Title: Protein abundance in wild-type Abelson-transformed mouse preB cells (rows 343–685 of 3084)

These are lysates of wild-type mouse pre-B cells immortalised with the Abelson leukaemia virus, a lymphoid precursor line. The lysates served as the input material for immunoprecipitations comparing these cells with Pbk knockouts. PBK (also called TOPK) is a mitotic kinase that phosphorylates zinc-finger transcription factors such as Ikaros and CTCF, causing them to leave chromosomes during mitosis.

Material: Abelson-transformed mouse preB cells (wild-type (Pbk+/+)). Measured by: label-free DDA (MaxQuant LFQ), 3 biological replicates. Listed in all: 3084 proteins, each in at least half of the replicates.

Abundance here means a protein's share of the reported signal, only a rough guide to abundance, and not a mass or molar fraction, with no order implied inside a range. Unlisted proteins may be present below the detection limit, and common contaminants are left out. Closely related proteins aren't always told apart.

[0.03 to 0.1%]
- Aars1
- Abce1
- Abcf2
- Abracl
- Actr2
- Adsl
- Ahsa1
- Akap12
- Akr1b1
- Aldh18a1
- Aldh2
- Anp32b
- Anp32e
- Anxa11
- Anxa6
- Apex1
- Api5
- Arf3/Arf1/Arf2
- Arhgef1
- Arpc1b
- Atp1a1
- Atp2a2
- Baz1b
- Bin1
- Blmh
- Bub3
- Bzw1
- C1qbp
- Cand1
- Capzb
- Cdc37
- Cdc5l
- Cdv3
- Chd4
- Ckap5
- Clic4
- Copa
- Coro7
- Crip1
- Cs
- Csde1
- Csnk2a1
- Cyb5b
- Ddb1
- Ddx17
- Ddx19a
- Dek
- Dnaja1
- Dnaja2
- Ecpas
- Eif1/Eif1b
- Eif2a
- Eif3d
- Eif3f
- Eif3g
- Eif4b
- Eif4e
- Eif4h
- Eif5
- Eif5b
- Elavl1
- Eloc
- Enpep
- Erh
- Esyt1
- Etfa
- Fdps
- Fh
- Fkbp3
- Ganab
- Gcn1
- Glrx3
- Gmps
- Gnai2
- Got1
- Gspt1/Gspt2
- Gstp1/Gstp2
- H2az2/H2az1
- Hcls1
- Hdgf
- Hdlbp
- Hmgcs1
- Hnrnpdl
- Hnrnpr
- Hprt1
- Hspe1
- Hyou1
- Ide
- Idh2
- Idh3a
- Idi1
- Ilf2
- Ilf3
- Ipo7
- Kif11
- Lrpprc
- Lrrc59
- Lsp1
- Luc7l2
- Lyar
- Mapre1
- Mars1
- Matr3
- Mdh1
- Mrpl13
- Mta2
- Mthfd2
- Mtrex
- Myl4
- Naa15
- Nap1l4
- Nars1
- Ncapd2
- Nop58
- Nsun2
- Numa1
- Nup93
- Pak2
- Pcbp2
- Pck2
- Pde2a
- Pfas
- Ppa1
- Ppib
- Prdx4
- Prpf19
- Psip1
- Psma1
- Psma6
- Psmb1
- Psmb4
- Psmc1
- Psmd12
- Psmd13
- Psmd6
- Psme2
- Psme3
- Ptges3
- Puf60
- Rab11b/Rab11a
- Rab1b
- Rab6a/Rab6b
- Rab7a
- Rac2
- Rad23b
- Raly
- Ranbp1
- Ranbp2
- Rangap1
- Rbbp4
- Rbm39
- Rcc1
- Rpa1
- Rpl24
- Rpl34
- Rpl36a
- Rpn1
- Rps10
- Rps13
- Rps24
- Rrm2
- Rsl1d1
- Rtcb
- Sae1
- Sarnp
- Sars1
- Sdha
- Shmt1
- Slc3a2
- Smarca4
- Smc1a
- Smc2
- Smc3
- Snrnp70
- Snrpa1
- Snrpd2
- Snrpd3
- Snx5
- Srm
- Srrm2
- Srrt
- Srsf6
- Srsf7
- Ssrp1
- Strap
- Sub1
- Sumo2
- Supt16h
- Taldo1
- Thrap3
- Tnpo1
- Top2b
- Tpm4
- Tpr
- Trap1
- Trim27
- Tsn
- Tufm
- Txnl1
- Txnrd1
- U2af2
- Uba2
- Upf1
- Uqcrc1
- Uqcrc2
- Usp14
- Usp47
- Usp5
- Wdfy4
- Wdr1
- Xpo1
- Yars1
- Ywhag

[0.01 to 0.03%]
- Abcf1
- Acin1
- Actb
- Actl6a
- Adh5
- Adss2
- Aimp1
- Ap2b1
- Arf5
- Arpc4
- Atad1
- Atp5f1d
- Atp5pb
- Atp5po
- Atxn10
- Atxn2l
- Banf1
- Bcat1
- Bsg
- Bzw2
- Ca2
- Capza1
- Capza2
- Cars1
- Cbx5
- Cdc42
- Copb1
- Copb2
- Cotl1
- Cox4i1
- Cyrib
- Ddost
- Ddx39a
- Ddx46
- Dhfr
- Dkc1
- Dnajc7
- Dnajc9
- Dpp3
- Drg1
- Dstn
- Eif3h
- Eif3k
- Eif3m
- Eif4g2
- Eif6
- Esd
- Etf1
- Etfb
- Ewsr1
- Fabp5
- Farsb
- Fen1
- Flna
- Fmnl1
- Gbp7
- Glud1
- Gmfg
- Gnl3
- Grk2
- Gvin1
- Hadha
- Hars1
- Hdac1
- Hint1
- Hmga1
- Hmgn2
- Hnrnpul2
- Hsph1
- Idh3b
- Immt
- Inpp5d
- Larp1
- Magohb/Magoh
- Mif
- Msh2
- Mtpn
- Myl6
- Mzb1
- Ndufs1
- Nsfl1c
- Nudt5
- Nup155
- Nup205
- Nup210
- Oat
- Ola1
- Otub1
- Oxct1
- Pabpc4
- Pdap1
- Pdha1
- Pdhb
- Pds5a
- Prmt5
- Prps1
- Psma3
- Psma4
- Psmb2
- Psmb3
- Psmd4
- Ptprc
- Rab14
- Rbm8a
- Rpa3
- Rpl29
- Safb
- Septin11
- Septin7
- Sf1
- Sf3a3
- Sh3bgrl3
- Smchd1
- Snrpd1
- Srsf5
- Supt5h
- Tpx2
- Tra2b
- U2af1
- Ubap2l
- Ube2l3
- Ube2n
- Ube2v1
- Uchl5
- Umps
- Usp7
- Vbp1
- Vdac3
- Xrn2
- Ybx3